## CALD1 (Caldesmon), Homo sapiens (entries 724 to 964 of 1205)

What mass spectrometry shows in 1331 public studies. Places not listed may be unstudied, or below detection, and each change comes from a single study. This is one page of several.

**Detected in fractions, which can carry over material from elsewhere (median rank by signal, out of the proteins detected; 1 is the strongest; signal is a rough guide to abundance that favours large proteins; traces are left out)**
glioblastoma cells, culture medium [no. 120 of 2400 (1 study)]
3D bone model, culture medium [no. 120 of 2300 (1 study)]
dental pulp stem cells, culture medium [no. 120 of 2300 (1 study)]
hemodialysis filter membrane eluate, eluate [no. 85 of 1000 (1 study)]
MRC-5 cells, membranes [no. 80 of 870 (1 study)]
blood vessel organoids, secretome [no. 62 of 510 (1 study)]
HUVEC, culture medium [no. 160 of 3100 (1 study)]
HAP1 cells, nucleus [no. 140 of 2400 (1 study)]
cerebral cortex, microvessels [no. 230 of 6100 (1 study)]
HCA2 fibroblasts, cytosol [no. 53 of 300 (1 study)]
engineered vascular tissue, ECM-enriched extract (guanidine) [no. 280 of 7800 (1 study)]
BEAS-2B cells, nucleus [no. 200 of 3600 (1 study)]
fibroblasts, cytosol [no. 260 of 6100 (1 study)]
mesenchymal stromal cells, extracellular vesicles [no. 170 of 2200 (1 study)]
MDA-MB-231 cells, nucleus [no. 260 of 4600 (1 study)]
mesenchymal progenitors, culture medium [no. 53 of 190 (1 study)]
blood plasma, depleted of abundant proteins [no. 220 of 3000 (3 studies, 170 to 510)]
N/TERT keratinocytes, cell surface [no. 230 of 2800 (1 study)]
dermal fibroblasts, culture medium [no. 170 of 1500 (2 studies, 120 to 210)]
placenta, extracellular matrix [no. 150 of 1100 (1 study)]
liver, low-speed pellet [no. 280 of 3600 (1 study)]
RPE1 cells, DNA-protein cross-links [no. 220 of 2200 (1 study)]
blood plasma, extracellular vesicles [no. 210 of 2000 (4 studies, 150 to 540)]
adipose-derived mesenchymal stromal cells, culture medium [no. 290 of 3700 (2 studies, 40 to 540)]
pancreatic stellate cells, cell surface [no. 200 of 1800 (1 study)]
MCF-12F cells, mitochondria [no. 220 of 2100 (1 study)]
ASC52telo cells, extracellular vesicles [no. 290 of 3700 (1 study)]
placental mesenchymal stromal cells, extracellular vesicles [no. 140 of 880 (1 study)]
endothelial cells, soluble fraction [no. 110 of 530 (1 study)]
fibroblasts, cytosol (Homo sapiens with Murine respirovirus) [no. 380 of 5900 (1 study)]
appendix, lysosome-enriched fraction [no. 230 of 2100 (1 study)]
fibroblasts, culture medium [no. 120 of 620 (1 study)]
lung cancer cell lines, culture medium [no. 330 of 4100 (1 study)]
A549 cells, early endosomes (Homo sapiens with Influenza A virus) [no. 450 of 7400 (1 study)]
lung, soluble fraction [no. 250 of 2300 (1 study)]
trophectoderm stem cells, cell surface [no. 170 of 1000 (1 study)]
brain microvascular endothelial cells, culture medium [no. 230 of 1700 (1 study)]
keratinocytes, culture medium [no. 210 of 1400 (2 studies, 200 to 210)]
osteochondral explant culture medium, culture medium [no. 120 of 450 (1 study)]
WI-26 fibroblasts, culture medium [no. 250 of 2000 (1 study)]
SiHa cells, cytoplasm [no. 260 of 2200 (1 study)]
colorectal cancer cell lines, culture medium [no. 380 of 4100 (1 study)]
brain microvascular endothelial cells, extracellular vesicles [no. 340 of 2900 (1 study)]
HS-5 cells, culture medium [no. 290 of 1900 (1 study)]
U2OS cells, nucleus [no. 280 of 1600 (1 study)]
Huh7 cells, culture medium [no. 260 of 1400 (1 study)]
foreskin fibroblasts, nucleus [no. 470 of 4500 (1 study)]
IMR-90 cells, soluble fraction [no. 590 of 7100 (1 study)]
ARPE-19 cells, early endosomes [no. 360 of 2600 (1 study)]
A549 cells, nucleus [no. 280 of 1500 (1 study)]
vascular smooth muscle cells, extracellular vesicles [no. 350 of 2300 (2 studies, 140 to 570)]
induced pluripotent stem cells, culture medium [no. 300 of 1600 (1 study)]
platelets, extracellular vesicles [no. 220 of 810 (1 study)]
IMR-90 cells, lysosomes [no. 290 of 1300 (1 study)]
mesenchymal stem cells, culture medium [no. 250 of 950 (1 study)]
RPE1 cells, chromatin [no. 540 of 4600 (1 study)]
LN-308 cells, culture medium [no. 260 of 1100 (1 study)]
naive pluripotent stem cells, chromatin [no. 610 of 5600 (1 study)]
skin, cellular extract [no. 320 of 1500 (1 study)]
leukocyte- and platelet-rich fibrin, culture medium [no. 250 of 900 (1 study)]
HEK293F cells, microsomes [no. 500 of 3500 (1 study)]
trophectoderm stem cells, extracellular vesicles [no. 400 of 2300 (1 study)]
pancreatic cancer cell lines, culture medium [no. 550 of 4100 (1 study)]
hippocampus, lysis buffer extract [no. 610 of 4300 (1 study)]
iPSC-derived motor neurons, synaptosomes [no. 580 of 3300 (1 study)]
HUVEC, extracellular matrix deposit [no. 420 of 1700 (1 study)]
pancreatic cancer cells, culture medium [no. 370 of 1300 (1 study)]
nasal epithelial cells, mucus [no. 650 of 4000 (1 study)]
HCT116 cells, membranes [no. 630 of 3800 (1 study)]
adipocytes, culture medium [no. 410 of 1600 (1 study)]
HEK293 cells, nucleoplasm [no. 650 of 3700 (2 studies, 610 to 690)]
pancreatic cancer stem cells, culture medium [no. 400 of 1400 (1 study)]
trophectoderm stem cells, nanovesicles [no. 500 of 2100 (1 study)]
MDA-MB-231 cells, mitochondria [no. 520 of 2100 (1 study)]
hippocampus, RIPA buffer extract [no. 770 of 4200 (1 study)]
Jurkat cells, nucleus [no. 530 of 1900 (1 study)]
ARPE-19 cells, late endosomes [no. 610 of 2400 (1 study)]
MCF10A cells, extracellular vesicles [no. 570 of 2100 (1 study)]
kidney organoids, cellular fraction [no. 820 of 4100 (1 study)]
HCT116 cells, nucleus [no. 620 of 2300 (1 study)]
angular gyrus, sarkosyl-insoluble fraction [no. 830 of 4000 (1 study)]
MDA-MB-231 cells, extracellular vesicles [no. 610 of 2100 (1 study)]
HEK293 cells, mitochondria [no. 790 of 3400 (3 studies, 760 to 1200)]
U2OS cells, mitochondria [no. 620 of 2100 (1 study)]
MDA-MB-231 cells, culture medium [no. 750 of 3000 (1 study)]
MDA-MB-231 cells, cytosol [no. 900 of 4200 (1 study)]
U2OS cells, mitochondrial membranes [no. 840 of 3600 (1 study)]
retina, lysis buffer extract [no. 930 of 4400 (1 study)]
bronchial epithelial cells, mucus [no. 890 of 4000 (1 study)]
SH-SY5Y cells, plasma membrane [no. 1000 of 4600 (1 study)]
induced pluripotent stem cells, mitochondria-enriched membranes [no. 850 of 3300 (1 study)]
NBL-S cells, plasma membrane [no. 1000 of 4800 (1 study)]
BLaER1 cells, chromatin [no. 1000 of 4800 (1 study)]
NLF cells, plasma membrane [no. 1000 of 4300 (1 study)]
iPSC-derived astrocytes, extracellular vesicles [no. 980 of 3600 (1 study)]
A549 cells, late endosomes (Homo sapiens with Influenza A virus) [no. 1400 of 7200 (1 study)]
U2OS cells, mitochondria-enriched membranes [no. 1100 of 3900 (1 study)]
HEK293T cells, microsomes [no. 1400 of 6400 (1 study)]
HEK293F cells, nucleus [no. 1300 of 5100 (1 study)]
HEK293 cells, soluble fraction [no. 1100 of 4200 (1 study)]
HEK293T cells, REEP5-positive ER membrane vesicles [no. 1100 of 3700 (1 study)]
IMR-5 cells, plasma membrane [no. 1300 of 4500 (1 study)]
retina, RIPA buffer extract [no. 1400 of 4600 (1 study)]
HEK293F cells, cytoplasm [no. 1700 of 5700 (1 study)]

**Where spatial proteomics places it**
cytoplasm [MRC-5 cells]
cytosol [NCI-H2009 cells, HFFF2 cells]
cytosol, including cytoskeleton [HCC827 cells]

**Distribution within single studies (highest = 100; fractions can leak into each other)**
central nervous system cancer cell lines 100, soft tissue cancer cell lines 44, skin cancer cell lines 42, thyroid cancer cells 42, down to haematopoietic and lymphoid cancer cell lines 5
hCMEC/D3 cells plasma membrane 100, hCMEC/D3 cells crude membranes 62, HBMEC/ciB cells plasma membrane 34, HBMEC/ciB cells crude membranes 23
HCC1187 cells 100, BT-549 cells 20, HCC1569 cells 14, HCC1937 cells 13, down to LCC2 cells 7
BT-20 cells 100, CAL-51 cells 82, MDA-MB-157 cells 69, HCC1143 cells 55, down to T47D cells 17
HCC1937 cells 100, MDA-MB-468 cells 91, HCC1599 cells 89, MDA-MB-231 cells 53, down to MDA-MB-453 cells 24
neural progenitor cells 100, induced pluripotent stem cells 73, cortical neurons 22
hepatic stellate cells 100, hepatocytes 8, liver sinusoidal endothelial cells 5, Kupffer cells 1
foreskin fibroblasts 100, embryoid bodies 48, induced pluripotent stem cells 35
induced pluripotent stem cells 100, RKO cells 39, HT-29 cells 9
foreskin fibroblasts 100, embryoid bodies 88, embryonic stem cells 43
foreskin fibroblasts 100, embryoid bodies 80, embryonic stem cells 42
ACHN cells 100, A-498 cells 45, ECRF24 cells 32, Caki-1 cells 21, down to Caki-2 cells 1
RPMI-7951 cells 100, G-361 cells 82, SK-MEL-3 cells 72, SH-4 cells 34, down to A375 cells 20
697 cells 100, RCH-ACV cells 76, Kasumi-2 cells 58, COG-LL-402h cells 19, down to MHH-CALL-2 cells 6
Kasumi-2 cells 100, COG-LL-402h cells 41, MHH-CALL-3 cells 40, SUP-B15 cells 34, down to NALL-1 cells 5
SU.86.86 cells 100, TT cells 20, KYSE-270 cells 18
foreskin fibroblasts 100, 2102Ep cells 35, embryonic stem cells 30
fibroblastic foci 100, mature scar 36, lung alveoli 21
iPSC-derived endothelial cells 100, HUVEC 28, induced pluripotent stem cells 6
fractions of trophectoderm stem cells: whole 100, extracellular vesicles 19, nanovesicles 14
skull 100, vertebra 56, pelvis 15
white adipose tissue 100, stromal vascular fraction 70, adipocytes 19
RPE1 cells 100, U2OS cells 44, HCT116 cells 13, HEK293T cells 13
SNU-182 cells 100, SNU-387 cells 50, Huh7 cells 33, HuH-6 cells 20, down to HLF cells 4
LPS141 cells 100, BLM cells 85, SK-MEL-147 cells 82, NCI-H1975 cells 55, down to Jurkat cells 7
cancer-associated fibroblasts culture medium 100, lung cancer cell lines culture medium 17, colorectal cancer cell lines culture medium 15, pancreatic cancer cell lines culture medium 11
SW1990 cells 100, MIA PaCa-2 cells 42, HPAC cells 12, Panc 10.05 cells 10, down to PANC-1 cells 2
GAMG cells 100, A549 cells 51, U2OS cells 29, HEK293 cells 19, down to K562 cells 1
SNU-182 cells 100, SNU-387 cells 50, Huh7 cells 33, Huh-6 cells 20, down to HLF cells 4
NCI-H23 cells culture medium 100, NCI-H1975 cells culture medium 84, NCI-H1437 cells culture medium 37
GIN31 cells 100, GIN8 cells 44, GIN28 cells 40, astrocytes 36
GIN31 cells membranes 100, GIN8 cells membranes 43, astrocytes membranes 26, GIN28 cells membranes 22
pancreatic stellate cells 100, PANC-1 and stellate cell co-culture 19, PANC-1 cells 1
pancreatic stellate cells 100, PANC-1 and stellate cell co-culture 18, PANC-1 cells 1
KURAMOCHI cells 100, NIH:OVCAR-3 cells 10, CaOV3 cells 6, SK-OV-3 cells 6, down to IGROV1 cells 2
gastric tumor stroma 100, gastric tumor tissue immune cells 12, gastric tumor tissue 5
MCF-12F cells mitochondria 100, MDA-MB-231 cells mitochondria 19, T47D cells mitochondria 1
BT-549 cells 100, MCF10A cells 34, MDA-MB-231 cells 25
fractions of HEK293T cells: whole 100, microsomes 74, SEC61b-positive ER membrane vesicles 53
fractions of aorta: anion exchange early peak 100, whole extract 35, anion exchange late peak 19
fractions of aorta: heparin cation exchange peak 100, whole extract 28, anion exchange late peak 17
fractions of MDA-MB-231 cells: large extracellular vesicles 100, motile vesicles 21, small extracellular vesicles 21, blebbisomes 19

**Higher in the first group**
22Rv1 prostate cancer cells vs benign RWPE-1 cells, both in MEM [human 22Rv1 prostate cancer cells vs human RWPE-1 benign prostate epithelial cells]: 1.6× (n=3)
interferon alpha (500 U/mL, 16 h) vs untreated, in eGFP-expressing cells [human A549 cells with doxycycline-induced expression of a V5-tagged protein]: 1.7× (n=3)
dexamethasone (1 µM, 48 h) vs untreated [human A549 lung adenocarcinoma cells]: 2.4× (n=4)
doxycycline-induced EWSR1-FLI1 knockdown vs untreated [human A673 Ewing sarcoma cells with doxycycline-inducible EWSR1-FLI1 shRNA]: 4.1× (n=3)
TGF-β1 (2 ng/ml, days 7-13) vs untreated, both at day 13 [primary human alveolar type 2 epithelial cells cultured in decellularized human lung slices (newly synthesized proteins)]: 9.6× (n=4)
term vs second trimester gestation [extracellular vesicles isolated from human amniotic fluid]: 10× (n=6)
osteogenic induction for 14 days vs growth medium (day 0), mock control cells [human ASC/TERT1 adipose-derived mesenchymal stem cells carrying an empty vector]: 2.1× (n=3)
osteogenic induction for 14 days vs growth medium (day 0), control shRNA cells [human ASC/TERT1 adipose-derived mesenchymal stem cells carrying a control shRNA vector]: 2.4× (n=3)
activated platelet-rich plasma vs platelet-poor plasma [blood plasma fractions of elderly patients after depletion of abundant proteins]: 13× (n=32)
COVID-19 patients vs healthy controls [high-abundance-protein-depleted serum from adult humans]: 1.4× (n=7)
triple-negative breast tumor vs matched adjacent non-tumor tissue [surgically resected breast tissue from patients with triple-negative breast cancer]: 1.7× (n=9)
BT-549 triple-negative breast cancer cells vs non-tumorigenic MCF-10A cells [human BT-549 breast cancer cells vs human MCF-10A breast epithelial cells]: 2.9× (n=9)
hESC-macrophage engraftment vs no macrophages, day 14 [engineered cardiac microtissues from human embryonic stem cell-derived cardiomyocytes and fibroblasts]: 2.6× (n=9)
subarachnoid hemorrhage vs control [cerebrospinal fluid from human patients]: 2.3× (n=4)
doxycycline-induced EWSR1-FLI1 knockdown vs untreated [human CHLA-10 Ewing sarcoma cells with doxycycline-inducible EWSR1-FLI1 shRNA]: 2× (n=3)
colorectal cancer vs adenoma [colorectal carcinoma tissue vs colorectal adenoma tissue]: 3.2× (n=30)
L37AY40A mutant anastellin (30 µM, 24 h) vs untreated [conditioned basal media from primary human coronary artery smooth muscle cells]: 3.3× (n=3)
FBL knockdown vs scrambled control, 48 h [cultured human cells]: 1.3× (n=3)
embryoid bodies vs iPSCs [embryoid bodies differentiated from human hi12 iPSCs vs human hi12 induced pluripotent stem cells]: 1.3× (n=3)
embryoid body differentiation vs undifferentiated stem cells [embryoid bodies differentiated from human H9 embryonic stem cells vs human H9 embryonic stem cells]: 2× (n=3)
embryoid body differentiation vs undifferentiated stem cells [embryoid bodies differentiated from human HS980 embryonic stem cells vs human HS980 embryonic stem cells]: 1.9× (n=3)
active eosinophilic esophagitis vs controls without active disease [esophageal biopsies from people]: 4× (n=15)
doxycycline-induced EWSR1-FLI1 knockdown vs untreated [human EW-1 Ewing sarcoma cells with doxycycline-inducible EWSR1-FLI1 shRNA]: 3.5× (n=3)
doxycycline-induced EWSR1-FLI1 knockdown vs untreated [human EW-22 Ewing sarcoma cells with doxycycline-inducible EWSR1-FLI1 shRNA]: 3.5× (n=3)
doxycycline-induced EWSR1-FLI1 knockdown vs untreated [human EW-24 Ewing sarcoma cells with doxycycline-inducible EWSR1-FLI1 shRNA]: 1.5× (n=3)
doxycycline-induced EWSR1-ERG knockdown vs untreated [human EW-3 Ewing sarcoma cells with doxycycline-inducible EWSR1-ERG shRNA]: 1.9× (n=3)
invasive carcinoma vs FOXJ1-negative epithelium [laser-microdissected epithelial cells from human fallopian tube lesions and high-grade serous carcinoma]: 2.2× (n=6)
YRDC knockdown vs control knockdown, both in high threonine medium [human GSC456 glioblastoma stem cells]: 1.6× (n=4)
hydrocortisone (2.75 µM, 48 h) vs vehicle [human H1944 lung adenocarcinoma cells grown after hormone deprivation]: 2× (n=3)
USP18 knockout vs wild type, both treated with IFN [human HAP1 cells]: 4.1× (n=3)
gefitinib-resistant HCC827/GR vs parental HCC827 [human HCC827 lung adenocarcinoma cells]: 2.8× (n=3)
TGFB1 (10 ng/mL, 48 h) vs untreated [human HCCLM3 hepatocellular carcinoma cells]: 2.1× (n=3)
MRPS27 knockout vs wild type [human HEK293 cells]: 1.7× (n=4)
MRPS31 knockout vs wild type [human HEK293 cells]: 2.5× (n=4)
GTPBP8 knockout vs wild type [mitochondria isolated from human HEK293 cells]: 1.6× (n=3)
COX6B1 knockout vs wild type [human HEK293 cells]: 2.6× (n=3)
ATP5F1B knockout vs wild type [human HEK293 cells]: 4.4× (n=3)
SDHA knockout vs control [human HEK293 cells]: 5.2× (n=3)
hypoxia (1% O2, 1 week) vs normoxia (21% O2) [human HEK293 wild-type cells]: 1.9× (n=3)
two weeks vs one week in culture, untreated [3D spheroids of primary human hepatocytes]: 1.6× (n=3)
vaccinia virus infection (18 h) vs mock [human HFFF-TERT fibroblasts, cell-surface glycoprotein enrichment]: 2.1× (n=2)
CD44 siRNA knockdown vs control [human Hs578T breast cancer cells]: 1.5× (n=3)
ionizing radiation-induced senescence vs proliferating cells [human hTERT RPE-1 retinal pigment epithelial cells]: 3.1× (n=4)
induced hepatocytes vs iPSCs, both control [induced hepatocytes differentiated from human iPSCs in culture vs human induced pluripotent stem cells]: 3.7× (n=5)
ATG12 knockout vs wild type [human H9 embryonic stem cell-derived induced neurons at day 20 of differentiation]: 1.4× (n=4)
Crohn's disease vs healthy control [intestinal biopsies (ileum or colon) from newly diagnosed, treatment-naive patients and healthy controls]: 1.6× (n=67)
pro-fibrotic conditions (no bFGF, higher seeding density) vs control (bFGF) [decellularized extracellular matrix deposited by iPSC-derived cardiac fibroblasts]: 2.9× (n=3)
day 60 vs day 5 of maturation, wild type [human iPSC-derived cardiomyocytes]: 3.2× (n=3)
iPSC-derived endothelial cells (day 21) vs undifferentiated iPSCs [human iPSC-derived endothelial cells vs human induced pluripotent stem cells]: 10× (n=3)
day 17 of differentiation vs day 0 [human induced pluripotent stem cells differentiated into keratinocytes in culture]: 1.9× (n=5)
passage 0 vs day 17 of differentiation [human induced pluripotent stem cells differentiated into keratinocytes in culture]: 1.7× (n=5)
day 9 of differentiation vs day 0 iPSCs [human Ff-I01 iPSCs differentiated into hepatocyte-like cells in 2D culture]: 1.5× (n=3)
day 11 of differentiation vs day 0 iPSCs [human Ff-I01 iPSCs differentiated into hepatocyte-like cells in 2D culture]: 3.2× (n=3)
day 13 of differentiation vs day 0 iPSCs [human Ff-I01 iPSCs differentiated into hepatocyte-like cells in 2D culture]: 4.6× (n=3)
day 17 of differentiation vs day 0 iPSCs [human Ff-I01 iPSCs differentiated into hepatocyte-like cells in 2D culture]: 5.8× (n=2)
day 21 of differentiation vs day 0 iPSCs [human Ff-I01 iPSCs differentiated into hepatocyte-like cells in 2D culture]: 3.5× (n=3)
day 34 vs day 22 of differentiation [kidney organoids differentiated from human induced pluripotent stem cells]: 1.9× (n=3)
TGF-β1 (72 h) vs untreated [culture medium of human kidney PDGFRβ+ mesenchymal cells]: 1.4× (n=3)
severe alcohol-related hepatitis vs healthy liver [RIPA-soluble protein fraction of human liver tissue]: 2.8× (n=11)
alcohol-related cirrhosis vs healthy liver [RIPA-soluble protein fraction of human liver tissue]: 2.1× (n=11)
LNCaP prostate cancer cells vs benign RWPE-1 cells, both in MEM [human LNCaP prostate cancer cells vs human RWPE-1 benign prostate epithelial cells]: 2.2× (n=3)
TGF-β1 vs untreated [human LX-2 hepatic stellate cell line lysates]: 1.8× (n=6)
TGF-β1 (10 days) vs untreated [human MCF10A cells]: 2.7× (n=2)
palbociclib (7 days) vs DMSO, in serum-containing medium [human MDA-MB-231 breast cancer cells]: 1.8× (n=2)
palbociclib (7 days) vs DMSO, serum-free medium for the last 24 h [human MDA-MB-231 breast cancer cells]: 1.9× (n=3)
palbociclib (7 days) vs DMSO [serum-free culture medium of human MDA-MB-231 breast cancer cells]: 1.5× (n=3)
doxycycline-induced EWSR1-FLI1 knockdown vs untreated [human MHH-ES-1 Ewing sarcoma cells with doxycycline-inducible EWSR1-FLI1 shRNA]: 4.6× (n=3)
PMA (96 h) vs untreated [human MO3.13 oligodendroglial cell line]: 2.2× (n=3)
baicalein vs control, both stimulated with TGF-β1 [human MRC-5 lung fibroblast cells]: 1.7× (n=3)
TGF-beta (24 h) vs unstimulated [human NCI-H1975 lung carcinoma cells]: 1.9× (n=3)
BCL2 inhibitor (72 h) vs DMSO [human high-grade serous ovarian cancer cells]: 1.6× (n=3)
MEK inhibitor (72 h) vs DMSO [human high-grade serous ovarian cancer cells]: 2.1× (n=3)
RMC-7977 (168 h) vs DMSO [human PANC-1 pancreatic cancer cells]: 2.9× (n=3)
acinar cell carcinoma vs normal [formalin-fixed paraffin-embedded pancreas tissue from people]: 3.2× (n=9)
pancreatoblastoma vs normal [formalin-fixed paraffin-embedded pancreas tissue from people]: 2.2× (n=9)
pancreatic ductal adenocarcinoma vs normal [formalin-fixed paraffin-embedded pancreas tissue from people]: 13× (n=9)
long-term zinc treatment vs untreated [human PC-3 prostate cancer cells]: 2.5× (n=3)
doxycycline-induced EWSR1-FLI1 knockdown vs untreated [human POE Ewing sarcoma cells with doxycycline-inducible EWSR1-FLI1 shRNA]: 3.2× (n=3)
doxycycline-induced EWSR1-FLI1 knockdown vs untreated [human RH-1 Ewing sarcoma cells with doxycycline-inducible EWSR1-FLI1 shRNA]: 2.6× (n=3)
miR-195-5p mimic vs negative control mimic [human RKO colorectal cancer cells]: 1.8× (n=3)
miR-497-5p mimic vs negative control mimic [human RKO colorectal cancer cells]: 1.9× (n=3)
palbociclib 6 days vs 2 days [human RPE1 cells arrested in G1 with palbociclib]: 1.7× (n=3)
doxycycline-induced EWSR1-FLI1 knockdown vs untreated [human SK-ES-1 Ewing sarcoma cells with doxycycline-inducible EWSR1-FLI1 shRNA]: 1.9× (n=3)
500 nM decitabine vs untreated [human SKOV3-IP1 ovarian cancer cells]: 1.9× (n=3)
leiomyosarcoma vs undifferentiated pleomorphic sarcoma [formalin-fixed paraffin-embedded soft tissue sarcoma tumours from patients]: 3.4× (n=10)
hypoxia vs normoxia, both at pH 7.4 [human SW1222 colorectal cancer cells]: 1.8× (n=3)
doxycycline-induced EWSR1-FLI1 knockdown vs untreated [human TC-32 Ewing sarcoma cells with doxycycline-inducible EWSR1-FLI1 shRNA]: 2.4× (n=3)
semantic dementia vs non-demented controls [laser-microdissected grey matter of temporal cortex from human post-mortem brain]: 1.9× (n=22)
early-onset Alzheimer's disease vs age-matched cognitively unimpaired younger controls [post-mortem middle temporal lobe grey matter from human donors]: 1.8× (n=11)
Sertoli cell only syndrome vs obstructive azoospermia with normal spermatogenesis [formalin-fixed paraffin-embedded testis biopsies from men with azoospermia]: 2× (n=9)
H2O2 (60 min) vs untreated [chromatin fraction of human U2OS cells]: 1.6× (n=4)
reconditioning with whole blood vs decellularized [tissue-engineered human veins]: 2.3× (n=15)